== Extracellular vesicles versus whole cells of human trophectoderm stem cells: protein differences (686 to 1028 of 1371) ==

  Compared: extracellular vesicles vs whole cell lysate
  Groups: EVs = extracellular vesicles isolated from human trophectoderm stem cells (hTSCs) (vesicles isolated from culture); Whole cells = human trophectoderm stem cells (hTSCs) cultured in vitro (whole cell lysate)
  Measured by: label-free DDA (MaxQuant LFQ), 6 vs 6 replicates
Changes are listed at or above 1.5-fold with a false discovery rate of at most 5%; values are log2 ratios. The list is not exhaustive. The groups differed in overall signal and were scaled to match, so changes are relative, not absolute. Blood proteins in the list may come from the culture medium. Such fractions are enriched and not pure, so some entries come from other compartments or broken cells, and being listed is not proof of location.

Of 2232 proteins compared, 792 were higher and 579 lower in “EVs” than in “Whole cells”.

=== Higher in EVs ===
  NCKAP1 Nck-associated protein 1 [Q9Y2A7] — +2.2
  TIPRL TIP41-like protein [O75663] — +2.2
  MYO6 Unconventional myosin-VI [Q9UM54] — +2.2
  S100A10 Protein S100-A10 [P60903] — +2.2
  DDAH1 N(G),N(G)-dimethylarginine dimethylaminohydrolase 1 [O94760] — +2.2
  TBC1D10B TBC1 domain family member 10B [Q4KMP7] — +2.2
  PLEKHO2 Pleckstrin homology domain-containing family O member 2 [Q8TD55] — +2.2
  NECTIN2 Nectin-2 [Q92692] — +2.2
  EXT1 Exostosin-1 [Q16394] — +2.2
  CUL4A Cullin-4A [Q13619] — +2.2
  ARF1/ARF3 ADP-ribosylation factor 1 [P84077] — +2.2
  NIBAN2 Protein Niban 2 [Q96TA1] — +2.2
  TAOK3 Serine/threonine-protein kinase TAO3 [Q9H2K8] — +2.2
  STK26 Serine/threonine-protein kinase 26 [Q9P289] — +2.1
  LIMS1/LIMS2 LIM and senescent cell antigen-like-containing domain protein 1 [P48059] — +2.1
  NRP2 Neuropilin-2 [O60462] — +2.1
  NUMB Protein numb homolog [P49757] — +2.1
  UBXN6 UBX domain-containing protein 6 [Q9BZV1] — +2.1
  S100A13 Protein S100-A13 [Q99584] — +2.0
  HPCAL1 Hippocalcin-like protein 1 [P37235] — +2.0
  PIP4K2C Phosphatidylinositol 5-phosphate 4-kinase type-2 gamma [Q8TBX8] — +2.0
  DDAH2 Putative hydrolase DDAH2 [O95865] — +2.0
  TOLLIP Toll-interacting protein [Q9H0E2] — +2.0
  BASP1 Brain acid soluble protein 1 [P80723] — +2.0
  MOB1A MOB kinase activator 1A [Q9H8S9] — +2.0
  CCN1 CCN family member 1 [O00622] — +2.0
  TIMP3 Metalloproteinase inhibitor 3 [P35625] — +2.0
  VPS28 Vacuolar protein sorting-associated protein 28 homolog [Q9UK41] — +1.9
  AKR1B1 Aldo-keto reductase family 1 member B1 [P15121] — +1.9
  RAB10 Ras-related protein Rab-10 [P61026] — +1.9
  AP2S1 AP-2 complex subunit sigma [P53680] — +1.9
  ADD1 Alpha-adducin [P35611] — +1.9
  RAB3B Ras-related protein Rab-3B [P20337] — +1.9
  PKN2 Serine/threonine-protein kinase N2 [Q16513] — +1.9
  SNX33 Sorting nexin-33 [Q8WV41] — +1.9
  ATP13A3 Polyamine-transporting ATPase 13A3 [Q9H7F0] — +1.9
  CNRIP1 CB1 cannabinoid receptor-interacting protein 1 [Q96F85] — +1.9
  PTP4A2/PTP4A1 Protein tyrosine phosphatase type IVA 2 [Q12974] — +1.8
  COTL1 Coactosin-like protein [Q14019] — +1.8
  VAT1 Synaptic vesicle membrane protein VAT-1 homolog [Q99536] — +1.8
  TOM1L2 TOM1-like protein 2 [Q6ZVM7] — +1.8
  CORO1C Coronin-1C [Q9ULV4] — +1.8
  PRKCD Protein kinase C delta type [Q05655] — +1.8
  FRMD8 FERM domain-containing protein 8 [Q9BZ67] — +1.8
  CFL1 Cofilin-1 [P23528] — +1.8
  ARPC3 Actin-related protein 2/3 complex subunit 3 [O15145] — +1.7
  HEBP1 Heme-binding protein 1 [Q9NRV9] — +1.7
  LAMP1 Lysosome-associated membrane glycoprotein 1 [P11279] — +1.7
  SMAD3 Mothers against decapentaplegic homolog 3 [P84022] — +1.7
  CDC42BPB Serine/threonine-protein kinase MRCK beta [Q9Y5S2] — +1.7
  ELMO2 Engulfment and cell motility protein 2 [Q96JJ3] — +1.7
  STK10 Serine/threonine-protein kinase 10 [O94804] — +1.7
  RAB11B/RAB11A Ras-related protein Rab-11B [Q15907] — +1.7
  CYRIB CYFIP-related Rac1 interactor B [Q9NUQ9] — +1.7
  ABR Active breakpoint cluster region-related protein [Q12979] — +1.7
  ABI1 Abl interactor 1 [Q8IZP0] — +1.6
  DOCK1 Dedicator of cytokinesis protein 1 [Q14185] — +1.6
  SNTB2 Beta-2-syntrophin [Q13425] — +1.6
  STK38 Serine/threonine-protein kinase 38 [Q15208] — +1.6
  G6PD Glucose-6-phosphate 1-dehydrogenase [P11413] — +1.6
  QSOX1 Sulfhydryl oxidase 1 [O00391] — +1.6
  SMAD5/SMAD1 Mothers against decapentaplegic homolog 5 [Q99717] — +1.6
  CPNE3 Copine-3 [O75131] — +1.6
  RHEB GTP-binding protein Rheb [Q15382] — +1.6
  WLS Protein wntless homolog [Q5T9L3] — +1.6
  TNIK TRAF2 and NCK-interacting protein kinase [Q9UKE5] — +1.6
  ANXA6 Annexin A6 [P08133] — +1.6
  FLOT1 Flotillin-1 [O75955] — +1.6
  RAC2 Ras-related C3 botulinum toxin substrate 2 [P15153] — +1.6
  PDE5A cGMP-specific 3',5'-cyclic phosphodiesterase [O76074] — +1.6
  MGAT5 Alpha-1,6-mannosylglycoprotein 6-beta-N-acetylglucosaminyltransferase A [Q09328] — +1.6
  EXOC4 Exocyst complex component 4 [Q96A65] — +1.6
  SERPINE1 Plasminogen activator inhibitor 1 [P05121] — +1.6
  ANXA4 Annexin A4 [P09525] — +1.5
  UTRN Utrophin [P46939] — +1.5
  PHLDB2 Pleckstrin homology-like domain family B member 2 [Q86SQ0] — +1.5
  ARF4 ADP-ribosylation factor 4 [P18085] — +1.5
  GDI2 Rab GDP dissociation inhibitor beta [P50395] — +1.5
  AHCYL1 S-adenosylhomocysteine hydrolase-like protein 1 [O43865] — +1.5
  TOM1 Target of Myb1 membrane trafficking protein [O60784] — +1.5
  PRKAA1 5'-AMP-activated protein kinase catalytic subunit alpha-1 [Q13131] — +1.5
  ATP6V0A1 V-type proton ATPase 116 kDa subunit a 1 [Q93050] — +1.5
  MSRA Mitochondrial peptide methionine sulfoxide reductase [Q9UJ68] — +1.5
  RAB5A Ras-related protein Rab-5A [P20339] — +1.5
  PIP4K2B Phosphatidylinositol 5-phosphate 4-kinase type-2 beta [P78356] — +1.4
  EHBP1L1 EH domain-binding protein 1-like protein 1 [Q8N3D4] — +1.4
  TM9SF1 Transmembrane 9 superfamily member 1 [O15321] — +1.4
  AP2M1 AP-2 complex subunit mu [Q96CW1] — +1.4
  ABI2 Abl interactor 2 [Q9NYB9] — +1.4
  TXNRD1 Thioredoxin reductase 1, cytoplasmic [Q16881] — +1.4
  PRSS23 Serine protease 23 [O95084] — +1.4
  ADK Adenosine kinase [P55263] — +1.4
  CLIC1 Chloride intracellular channel protein 1 [O00299] — +1.4
  KCTD12 BTB/POZ domain-containing protein KCTD12 [Q96CX2] — +1.4
  GIT2 ARF GTPase-activating protein GIT2 [Q14161] — +1.4
  MTOR Serine/threonine-protein kinase mTOR [P42345] — +1.4
  ACTR1A Alpha-centractin [P61163] — +1.4
  FAH Fumarylacetoacetase [P16930] — +1.4
  ARPC1A Uncharacterized protein [E9PF58] — +1.4
  ILK Scaffold protein ILK [Q13418] — +1.4
  FLOT2 Flotillin-2 [Q14254] — +1.4
  RPLP1 Large ribosomal subunit protein P1 [P05386] — +1.4
  PFN2 Profilin [C9J0J7] — +1.4
  NUTF2 Nuclear transport factor 2 [P61970] — +1.3
  ANXA5 Annexin A5 [P08758] — +1.3
  PRPS2 Ribose-phosphate pyrophosphokinase 2 [P11908] — +1.3
  PPM1B Protein phosphatase 1B [O75688] — +1.3
  ITM2C Integral membrane protein 2C [Q9NQX7] — +1.3
  YWHAG 14-3-3 protein gamma [P61981] — +1.3
  NAPG Gamma-soluble NSF attachment protein [Q99747] — +1.3
  NAPA Alpha-soluble NSF attachment protein [P54920] — +1.3
  SRGAP1 SLIT-ROBO Rho GTPase-activating protein 1 [Q7Z6B7] — +1.3
  ABCB6 ATP-binding cassette sub-family B member 6 [Q9NP58] — +1.3
  PACS1 Phosphofurin acidic cluster sorting protein 1 [Q6VY07] — +1.3
  MYOF Myoferlin [Q9NZM1] — +1.3
  LAMP2 Lysosome-associated membrane glycoprotein 2 [P13473] — +1.3
  SNAP29 Synaptosomal-associated protein 29 [O95721] — +1.3
  HYCC1 Hyccin [Q9BYI3] — +1.3
  PIEZO1 Piezo-type mechanosensitive ion channel component 1 [Q92508] — +1.3
  AKAP12 A-kinase anchor protein 12 [Q02952] — +1.3
  EXOC7 Exocyst complex component 7 [Q9UPT5] — +1.3
  EXOC2 Exocyst complex component 2 [Q96KP1] — +1.3
  MAPK1 Mitogen-activated protein kinase 1 [P28482] — +1.3
  STAM2 Signal transducing adapter molecule 2 [O75886] — +1.3
  EXOC1 Exocyst complex component 1 [Q9NV70] — +1.3
  GSTM2 Glutathione S-transferase Mu 2 [P28161] — +1.3
  UBE2O (E3-independent) E2 ubiquitin-conjugating enzyme [Q9C0C9] — +1.3
  POSTN Periostin [Q15063] — +1.3
  VAMP3 Vesicle-associated membrane protein 3 [Q15836] — +1.3
  BCR Breakpoint cluster region protein [P11274] — +1.3
  CHMP4B Charged multivesicular body protein 4b [Q9H444] — +1.3
  SNX18 Sorting nexin-18 [Q96RF0] — +1.3
  GBE1 1,4-alpha-glucan-branching enzyme [Q04446] — +1.3
  CMPK1 UMP-CMP kinase [P30085] — +1.3
  CD63 CD63 antigen [P08962] — +1.3
  ARHGEF7 Rho guanine nucleotide exchange factor 7 [Q14155] — +1.3
  DSTN Destrin [P60981] — +1.3
  RAB3A Ras-related protein Rab-3A [P20336] — +1.2
  RAB7A Ras-related protein Rab-7a [P51149] — +1.2
  TCP11L1 T-complex protein 11-like protein 1 [Q9NUJ3] — +1.2
  ARL8A ADP-ribosylation factor-like protein 8A [Q96BM9] — +1.2
  YWHAQ 14-3-3 protein theta [P27348] — +1.2
  WDR1 WD repeat-containing protein 1 [O75083] — +1.2
  EXOC6B Exocyst complex component 6B [Q9Y2D4] — +1.2
  GRB2 Growth factor receptor-bound protein 2 [P62993] — +1.2
  ARHGAP18 Rho GTPase-activating protein 18 [Q8N392] — +1.2
  ME1 NADP-dependent malic enzyme [P48163] — +1.2
  TMEM222 Transmembrane protein 222 [Q9H0R3] — +1.2
  PPP3R1 Calcineurin subunit B type 1 [P63098] — +1.2
  ANKRD13A Ankyrin repeat domain-containing protein 13A [Q8IZ07] — +1.2
  RAB12 Ras-related protein Rab-12 [Q6IQ22] — +1.2
  SNX9 Sorting nexin-9 [Q9Y5X1] — +1.2
  AKT1 RAC-alpha serine/threonine-protein kinase [P31749] — +1.1
  AP2A2 AP-2 complex subunit alpha-2 [O94973] — +1.1
  APOBEC3C DNA dC->dU-editing enzyme APOBEC-3C [Q9NRW3] — +1.1
  OSTF1 Osteoclast-stimulating factor 1 [Q92882] — +1.1
  MGST3 Glutathione S-transferase 3, mitochondrial [O14880] — +1.1
  ABHD14B Putative protein-lysine deacylase ABHD14B [Q96IU4] — +1.1
  FTL Ferritin light chain [P02792] — +1.1
  GULP1 PTB domain-containing engulfment adapter protein 1 [Q9UBP9] — +1.1
  LANCL1 Glutathione S-transferase LANCL1 [O43813] — +1.1
  SHOC2 Leucine-rich repeat protein SHOC-2 [Q9UQ13] — +1.1
  STAM Signal transducing adapter molecule 1 [Q92783] — +1.1
  NRBP1 Nuclear receptor-binding protein [Q9UHY1] — +1.1
  YWHAE 14-3-3 protein epsilon [P62258] — +1.1
  TJP1 Tight junction protein 1 [Q07157] — +1.1
  YWHAZ 14-3-3 protein zeta/delta [P63104] — +1.1
  SLC12A4 Solute carrier family 12 member 4 [Q9UP95] — +1.1
  SNX17 Sorting nexin-17 [Q15036] — +1.1
  VASP Vasodilator-stimulated phosphoprotein [P50552] — +1.1
  LRP1 Prolow-density lipoprotein receptor-related protein 1 [Q07954] — +1.1
  PPP2R5E Serine/threonine-protein phosphatase 2A 56 kDa regulatory subunit epsilon isoform [Q16537] — +1.1

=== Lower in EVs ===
  INF2 Inverted formin-2 [Q27J81] — -1.4
  CCDC47 PAT complex subunit CCDC47 [Q96A33] — -1.3
  MYDGF Myeloid-derived growth factor [Q969H8] — -1.3
  NUDC Nuclear migration protein nudC [Q9Y266] — -1.3
  VARS1 Valine--tRNA ligase [P26640] — -1.3
  EIF2S2 Eukaryotic translation initiation factor 2 subunit 2 [P20042] — -1.3
  PLOD3 Multifunctional procollagen lysine hydroxylase and glycosyltransferase LH3 [O60568] — -1.3
  FADS2 Acyl-CoA 6-desaturase [O95864] — -1.3
  PRKCSH Glucosidase 2 subunit beta [P14314] — -1.3
  COL1A1 Collagen alpha-1(I) chain [P02452] — -1.3
  MT-CO2 Cytochrome c oxidase subunit 2 [P00403] — -1.3
  NCAPD2 Condensin complex subunit 1 [Q15021] — -1.3
  NSFL1C NSFL1 cofactor p47 [Q9UNZ2] — -1.3
  NUP54 Nucleoporin p54 [Q7Z3B4] — -1.3
  PRMT1 Protein arginine N-methyltransferase 1 [Q99873] — -1.3
  HSPA5 Endoplasmic reticulum chaperone BiP [P11021] — -1.3
  EIF4A2 Eukaryotic initiation factor 4A-II [Q14240] — -1.3
  IDH3A Isocitrate dehydrogenase [NAD] subunit alpha, mitochondrial [P50213] — -1.3
  ATP5PD ATP synthase peripheral stalk subunit d, mitochondrial [O75947] — -1.3
  DST Dystonin [Q03001] — -1.3
  SUGT1 Protein SGT1 homolog [Q9Y2Z0] — -1.3
  COPB1 Coatomer subunit beta [P53618] — -1.3
  GSTK1 Glutathione S-transferase kappa 1 [Q9Y2Q3] — -1.3
  RPS14 Small ribosomal subunit protein uS11 [P62263] — -1.3
  MESD LRP chaperone MESD [Q14696] — -1.3
  SPTAN1 Spectrin alpha chain, non-erythrocytic 1 [A0A0D9SF54] — -1.3
  RPS5 Small ribosomal subunit protein uS7 [P46782] — -1.3
  PDIA4 Protein disulfide-isomerase A4 [P13667] — -1.3
  EEF1B2 Elongation factor 1-beta [P24534] — -1.3
  OAT Ornithine aminotransferase, mitochondrial [P04181] — -1.3
  SYNCRIP Heterogeneous nuclear ribonucleoprotein Q [O60506] — -1.3
  MAP1LC3B/MAP1LC3B2/MAP1LC3A Microtubule-associated protein 1 light chain 3 beta [Q9GZQ8] — -1.3
  MLEC Malectin [Q14165] — -1.3
  PSMD11 26S proteasome non-ATPase regulatory subunit 11 [O00231] — -1.3
  GPX8 Probable glutathione peroxidase 8 [Q8TED1] — -1.3
  SPTBN1 Spectrin beta chain, non-erythrocytic 1 [Q01082] — -1.2
  BTF3 Transcription factor BTF3 [P20290] — -1.2
  EIF4G1 Eukaryotic translation initiation factor 4 gamma 1 [E9PGM1] — -1.2
  ACACA Acetyl-CoA carboxylase 1 [Q13085] — -1.2
  YAP1 Transcriptional coactivator YAP1 [P46937] — -1.2
  AGFG1 Arf-GAP domain and FG repeat-containing protein 1 [P52594] — -1.2
  CLINT1 Clathrin interactor 1 [Q14677] — -1.2
  FKBP10 Peptidyl-prolyl cis-trans isomerase FKBP10 [Q96AY3] — -1.2
  TMED7 Transmembrane emp24 domain-containing protein 7 [Q9Y3B3] — -1.2
  TUFM Elongation factor Tu, mitochondrial [P49411] — -1.2
  PPIB Peptidyl-prolyl cis-trans isomerase B [P23284] — -1.2
  FKBP3 Peptidyl-prolyl cis-trans isomerase FKBP3 [Q00688] — -1.2
  RBBP7 Histone-binding protein RBBP7 [Q16576] — -1.2
  RPL12 Large ribosomal subunit protein uL11 [P30050] — -1.2
  SLC25A24 Mitochondrial adenyl nucleotide antiporter SLC25A24 [Q6NUK1] — -1.2
  MAP1B Microtubule-associated protein 1B [P46821] — -1.2
  RPS10/RPS10P5 Small ribosomal subunit protein eS10 [P46783] — -1.2
  RAB3GAP2 Rab3 GTPase-activating protein non-catalytic subunit [Q9H2M9] — -1.2
  RPS3 Small ribosomal subunit protein uS3 [P23396] — -1.2
  UQCRC1 Cytochrome b-c1 complex subunit 1, mitochondrial [P31930] — -1.2
  SSBP1 Single-stranded DNA-binding protein, mitochondrial [Q04837] — -1.2
  COLGALT1 Procollagen galactosyltransferase 1 [Q8NBJ5] — -1.2
  FLNC Filamin-C [Q14315] — -1.2
  DHPS Deoxyhypusine synthase [P49366] — -1.2
  P4HA2 Prolyl 4-hydroxylase subunit alpha-2 [O15460] — -1.2
  UBA3 NEDD8-activating enzyme E1 catalytic subunit [Q8TBC4] — -1.2
  DDB1 DNA damage-binding protein 1 [Q16531] — -1.2
  RPS6 Small ribosomal subunit protein eS6 [P62753] — -1.2
  GLUD1/GLUD2 Glutamate dehydrogenase 1, mitochondrial [P00367] — -1.2
  PGRMC2 Membrane-associated progesterone receptor component 2 [O15173] — -1.2
  GBA1 Lysosomal acid glucosylceramidase [P04062] — -1.2
  PLAA Phospholipase A-2-activating protein [Q9Y263] — -1.2
  DLD Dihydrolipoyl dehydrogenase, mitochondrial [P09622] — -1.2
  ST13/ST13P4/ST13P5 Hsc70-interacting protein [P50502] — -1.2
  MTCH2 Mitochondrial carrier homolog 2 [Q9Y6C9] — -1.2
  LBR Delta(14)-sterol reductase LBR [Q14739] — -1.2
  SLC25A6 ADP/ATP translocase 3 [P12236] — -1.2
  RPL18 Large ribosomal subunit protein eL18 [Q07020] — -1.2
  MAT2B Methionine adenosyltransferase 2 subunit beta [Q9NZL9] — -1.2
  HUWE1 E3 ubiquitin-protein ligase HUWE1 [Q7Z6Z7] — -1.2
  ARFIP1 Arfaptin-1 [P53367] — -1.2
  EMC2 ER membrane protein complex subunit 2 [Q15006] — -1.2
  BAG3 BAG family molecular chaperone regulator 3 [O95817] — -1.1
  COPA Coatomer subunit alpha [P53621] — -1.1
  IGF2BP1 Insulin-like growth factor 2 mRNA-binding protein 1 [Q9NZI8] — -1.1
  RPL7A Large ribosomal subunit protein eL8 [P62424] — -1.1
  RPL23 Large ribosomal subunit protein uL14 [P62829] — -1.1
  SNU13 Ribonucloprotein [A0A3B3IUA2] — -1.1
  EIF4G2 Eukaryotic translation initiation factor 4 gamma 2 [P78344] — -1.1
  TSR1 Pre-rRNA-processing protein TSR1 homolog [Q2NL82] — -1.1
  UFD1 Ubiquitin recognition factor in ER-associated degradation protein 1 [Q92890] — -1.1
  MYH9 Myosin-9 [P35579] — -1.1
  MCMBP Mini-chromosome maintenance complex-binding protein [Q9BTE3] — -1.1
  CNOT1 CCR4-NOT transcription complex subunit 1 [A5YKK6] — -1.1
  EIF4E Eukaryotic translation initiation factor 4E [P06730] — -1.1
  COPB2 Coatomer subunit beta' [P35606] — -1.1
  AP3M1 AP-3 complex subunit mu-1 [Q9Y2T2] — -1.1
  PSMD4 26S proteasome non-ATPase regulatory subunit 4 [P55036] — -1.1
  STAU1 Double-stranded RNA-binding protein Staufen homolog 1 [O95793] — -1.1
  POR NADPH--cytochrome P450 reductase [P16435] — -1.1
  LRRFIP1 Leucine-rich repeat flightless-interacting protein 1 [Q32MZ4] — -1.1
  MDH2 Malate dehydrogenase, mitochondrial [P40926] — -1.1
  FXR1 RNA-binding protein FXR1 [P51114] — -1.1
  PRDX3 Thioredoxin-dependent peroxide reductase, mitochondrial [P30048] — -1.1
  STMN1 Stathmin [P16949] — -1.1
  EIF3K Eukaryotic translation initiation factor 3 subunit K [Q9UBQ5] — -1.1
  RPL13A/RPL13AP3 Large ribosomal subunit protein uL13 [P40429] — -1.1
  NDUFV1 NADH dehydrogenase [ubiquinone] flavoprotein 1, mitochondrial [P49821] — -1.1
  TMOD3 Tropomodulin-3 [Q9NYL9] — -1.1
  PSMD7 26S proteasome non-ATPase regulatory subunit 7 [P51665] — -1.1
  ERP29 Endoplasmic reticulum resident protein 29 [P30040] — -1.1
  SQOR Sulfide:quinone oxidoreductase, mitochondrial [Q9Y6N5] — -1.1
  PLOD2 Procollagen-lysine 5-dioxygenase [E7ETU9] — -1.1
  NDUFS8 NADH dehydrogenase [ubiquinone] iron-sulfur protein 8, mitochondrial [O00217] — -1.1
  M6PR Cation-dependent mannose-6-phosphate receptor [P20645] — -1.1
  RPL11 Large ribosomal subunit protein uL5 [P62913] — -1.1
  GYG1 Glycogenin-1 [P46976] — -1.1
  TXNDC5 Thioredoxin domain-containing protein 5 [Q8NBS9] — -1.1
  TXNDC12 Thioredoxin domain-containing protein 12 [O95881] — -1.1
  SACM1L Phosphatidylinositol-3-phosphatase SAC1 [Q9NTJ5] — -1.1
  AGK Acylglycerol kinase, mitochondrial [Q53H12] — -1.1
  RPL30 Large ribosomal subunit protein eL30 [P62888] — -1.1
  SEC23IP SEC23-interacting protein [Q9Y6Y8] — -1.1
  PALM2AKAP2 PALM2-AKAP2 fusion protein [Q9Y2D5] — -1.1
  SDF2L1 Stromal cell-derived factor 2-like protein 1 [Q9HCN8] — -1.0
  SLC25A3 Solute carrier family 25 member 3 [Q00325] — -1.0
  RAN GTP-binding nuclear protein Ran [P62826] — -1.0
  SDHA Succinate dehydrogenase [ubiquinone] flavoprotein subunit, mitochondrial [P31040] — -1.0
  BAG6 Large proline-rich protein BAG6 [P46379] — -1.0
  FAM114A1 Protein NOXP20 [Q8IWE2] — -1.0
  MOGS Mannosyl-oligosaccharide glucosidase [Q13724] — -1.0
  ERAP1 Endoplasmic reticulum aminopeptidase 1 [Q9NZ08] — -1.0
  SND1 Staphylococcal nuclease domain-containing protein 1 [Q7KZF4] — -1.0
  HMOX2 Heme oxygenase 2 [P30519] — -1.0
  FLII Protein flightless-1 homolog [Q13045] — -1.0
  PDIA6 Protein disulfide-isomerase A6 [Q15084] — -1.0
  SRP54 Signal recognition particle subunit SRP54 [P61011] — -1.0
  RPS13 Small ribosomal subunit protein uS15 [P62277] — -1.0
  CDC37 Hsp90 co-chaperone Cdc37 [Q16543] — -1.0
  VDAC2 Non-selective voltage-gated ion channel VDAC2 [P45880] — -1.0
  RPS12 Small ribosomal subunit protein eS12 [P25398] — -1.0
  UBA5 Ubiquitin-like modifier-activating enzyme 5 [Q9GZZ9] — -1.0
  CRTAP Cartilage-associated protein [O75718] — -1.0
  RPSA Small ribosomal subunit protein uS2 [P08865] — -1.0
  CCDC6 Coiled-coil domain-containing protein 6 [Q16204] — -1.0
  PSMD1 26S proteasome non-ATPase regulatory subunit 1 [Q99460] — -1.0
  KPNA2 Importin subunit alpha-1 [P52292] — -1.0
  FH Fumarate hydratase, mitochondrial [P07954] — -1.0
  CKAP5 Cytoskeleton-associated protein 5 [Q14008] — -1.0
  CISD2 CDGSH iron-sulfur domain-containing protein 2 [Q8N5K1] — -1.0
  RPL27A Large ribosomal subunit protein uL15 [P46776] — -1.0
  TPD52L2 Tumor protein D54 [O43399] — -1.0
  CYB5A Cytochrome b5 [P00167] — -1.0
  TOR1A Torsin-1A [O14656] — -1.0
  ADPRS ADP-ribosylhydrolase ARH3 [Q9NX46] — -1.0
  RPL21 Large ribosomal subunit protein eL21 [P46778] — -1.0
  FKBP11 Peptidyl-prolyl cis-trans isomerase FKBP11 [Q9NYL4] — -1.0
  TARDBP TAR DNA-binding protein 43 [Q13148] — -1.0
  EIF2S1 Eukaryotic translation initiation factor 2 subunit 1 [P05198] — -1.0
  ANLN Anillin [Q9NQW6] — -0.9
  PLIN3 Perilipin-3 [O60664] — -0.9
  UQCRB Cytochrome b-c1 complex subunit 7 [P14927] — -0.9
  QARS1 Glutamine--tRNA ligase [P47897] — -0.9
  EIF2AK2 Interferon-induced, double-stranded RNA-activated protein kinase [P19525] — -0.9
  UPF1 Regulator of nonsense transcripts 1 [Q92900] — -0.9
  TOMM40 Mitochondrial import receptor subunit TOM40 homolog [O96008] — -0.9
  GRPEL1 GrpE protein homolog 1, mitochondrial [Q9HAV7] — -0.9
  PNPLA6 Patatin-like phospholipase domain-containing protein 6 [Q8IY17] — -0.9
  TKT Transketolase [P29401] — -0.9
  ECH1 Delta(3,5)-Delta(2,4)-dienoyl-CoA isomerase, mitochondrial [Q13011] — -0.9
  ACSL3 Fatty acid CoA ligase Acsl3 [O95573] — -0.9
  HM13 Signal peptide peptidase [Q8TCT9] — -0.9
  DNAJB11 DnaJ homolog subfamily B member 11 [Q9UBS4] — -0.9
  AK4 Adenylate kinase 4, mitochondrial [P27144] — -0.9
  USP10 Ubiquitin carboxyl-terminal hydrolase 10 [Q14694] — -0.9
  FLNA Filamin-A [Q60FE5] — -0.9